## BRCC3 Lys-63-specific deubiquitinase in Macaca fascicularis

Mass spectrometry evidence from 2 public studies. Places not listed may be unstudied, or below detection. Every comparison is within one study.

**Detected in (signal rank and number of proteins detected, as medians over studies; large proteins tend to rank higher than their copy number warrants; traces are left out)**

- liver	rank 1400 of 4300 (1 study)
- cerebral cortex	rank 2900 of 5300 (1 study)
- spinal cord	rank 3200 of 5200 (1 study)